Ncbp2as2 Ncbp2 antisense 2 (head to head), Mus musculus [A0A0J9YTR2]

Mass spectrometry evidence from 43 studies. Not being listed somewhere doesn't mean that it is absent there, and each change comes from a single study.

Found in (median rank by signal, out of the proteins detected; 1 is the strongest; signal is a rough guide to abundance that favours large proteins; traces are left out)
- subcutaneous white adipose tissue; no. 370 of 6100 (1 study)
- gonadal adipose tissue; no. 430 of 6400 (1 study)
- cardiomyocytes; no. 880 of 5500 (1 study)
- kidney tubules; no. 2200 of 6100 (2 studies, 2100 to 2300)
- splenic red pulp macrophages; no. 2500 of 6400 (1 study)
- cortex; no. 2700 of 6700 (1 study)
- peritoneal macrophages; no. 2800 of 6800 (1 study)
- hippocampal neurons; no. 3200 of 8000 (1 study)
- Purkinje cells; no. 1800 of 2600 (1 study)
- intestinal epithelial cells; no. 3200 of 7300 (1 study)
- heart; no. 2600 of 4700 (8 studies, middle half 2100 to 3000)
- osteoclasts; no. 2300 of 3500 (1 study)
- bone marrow; no. 3500 of 7600 (2 studies, 900 to 6100)
- ileum; no. 3300 of 6100 (1 study)
- full-grown oocytes; no. 2800 of 4200 (1 study)
- hippocampus; no. 3700 of 6800 (2 studies, 2900 to 4500)
- adipose tissue; no. 3600 of 6500 (1 study)
- mini-oocytes; no. 3500 of 6000 (1 study)
- pancreatic cancer cells; no. 3900 of 7100 (1 study)
- proximal colon; no. 3600 of 5900 (1 study)
- right ventricle; no. 3300 of 4900 (1 study)
- left ventricle; no. 3300 of 4800 (1 study)
- embryonic fibroblasts; no. 4300 of 7900 (2 studies, 3000 to 5500)
- distal colon; no. 3700 of 6000 (1 study)
- cortical neurons; no. 4200 of 7300 (2 studies, 2700 to 5800)
- hematopoietic progenitor cells; no. 4100 of 6600 (1 study)
- liver; no. 4100 of 6500 (3 studies, 1200 to 5000)
- spinal cord stem cell cultures; no. 4500 of 7700 (1 study)
- fibroblasts; no. 4900 of 7900 (1 study)
- prefrontal cortex; no. 4400 of 6400 (1 study)
- MIN6 cells; no. 5200 of 8300 (1 study)
- hepatoma cells; no. 5600 of 8600 (1 study)
- cerebral cortex; no. 5800 of 8600 (1 study)

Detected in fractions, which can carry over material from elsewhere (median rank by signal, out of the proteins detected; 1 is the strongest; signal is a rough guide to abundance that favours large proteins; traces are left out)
- liver, mitochondria; no. 440 of 2000 (1 study)
- brown adipocytes, mitochondria; no. 650 of 3200 (1 study)
- kidney, nuclear extract; no. 1100 of 7200 (1 study)
- liver, nuclear extract; no. 1900 of 6500 (1 study)

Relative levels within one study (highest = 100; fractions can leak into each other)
- lung 100, subcutaneous white adipose tissue 51, gonadal adipose tissue 45, heart 34, down to bone marrow 15

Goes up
- Myc knockout vs control, in splenic follicular B cells from mice, sorted and activated in culture with anti-IgM and IL-4 for 24 h: 2.1x (n=3)
- activated vs naive, in primary B cells from mouse lymph nodes: quantified only in Activated control (n=3)
- LPS and IL-4 (24 h) vs naive, in CD19+ B cells sorted from lymph nodes of adult C57BL/6 mice: 11x (n=3)
- anti-CD40 (40 h) vs naive, in B cells purified from lymph nodes of adult C57BL/6 mice: quantified only in CD40 (n=3)
- anti-IgM (40 h) vs naive, in B cells purified from lymph nodes of adult C57BL/6 mice: quantified only in IgM (n=3)
- anti-IgM + anti-CD40 + IL-4 (40 h) vs naive, in B cells purified from lymph nodes of adult C57BL/6 mice: quantified only in IgM + CD40 + IL-4 (n=3)
- anti-IgM + IL-4 (40 h) vs naive, in B cells purified from lymph nodes of adult C57BL/6 mice: quantified only in IgM + IL-4 (n=3)
- Ssbp1 knockout vs control, in ultrapure mitochondria isolated from hearts of 17-week-old mice: 1.7x (n=5)
- liver-specific Uox knockout vs control, in kidney of mice with hepatocyte-specific Uox deletion and control mice: quantified only in Uox cko (n=6)
- IMT vs vehicle, both on a chow diet, in liver tissue of adult male C57BL/6N mice on a chow diet: 2.4x (n=3)
- IMT vs vehicle, both on a high-fat diet, in liver tissue of adult male C57BL/6N mice on a high-fat diet: 2.1x (n=3)
- Mfn2 knockout vs control, at 8 weeks, in YFP-high sorted Purkinje neurons of mice: 1.9x (n=3)
- chronic hypoxia vs standard chow diet (normoxia), in right ventricle of adult mice: 2.2x (n=4)

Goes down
- MYCi361 vs untreated, both activated, in primary B cells from mouse lymph nodes: 1.5x (n=3)
- 200 nM halofuginone (5 h) vs untreated, in eIF2α S/S cells, in mouse embryonic fibroblasts with wild-type eIF2α (S/S): 1.4x (n=2)
- 200 nM halofuginone (5 h) vs untreated, in eIF2α A/A cells, in mouse embryonic fibroblasts with non-phosphorylatable eIF2α (S51A, A/A): 1.3x (n=2)
- heterozygous Chchd10 mutant knock-in vs wild type, in heart tissue of mice: 1.7x (n=4)
- treated vs untreated, in ileum of mice: 1.5x (n=8)

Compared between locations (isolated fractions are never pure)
- kidney vs liver, ZT4, in Mus musculus nuclear extract: 2.4x higher (n=3)
- kidney vs liver, ZT7, in Mus musculus nuclear extract: 3.1x higher (n=3)